## Os03g0281600, Os03g0281600 protein in Oryza sativa

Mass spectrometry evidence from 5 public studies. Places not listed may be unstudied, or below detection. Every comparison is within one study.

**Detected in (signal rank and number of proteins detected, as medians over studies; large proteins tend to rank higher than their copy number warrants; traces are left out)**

• shoot; rank 690 of 4300 (1 study)
• shoot (Oryza sativa with Rhizoctonia solani); rank 700 of 4300 (1 study)
• seedling; rank 1600 of 4200 (1 study)
• leaf; rank 3500 of 8200 (2 studies, 2900 to 4000)

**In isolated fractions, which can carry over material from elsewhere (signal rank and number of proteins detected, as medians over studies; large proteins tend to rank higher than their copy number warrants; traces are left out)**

• shoot, extracellular vesicles (Oryza sativa with Rhizoctonia solani); rank 480 of 3300 (1 study)
• shoot, extracellular vesicles; rank 560 of 3900 (1 study)
• etiolated seedling, plasma membrane; rank 390 of 1500 (1 study)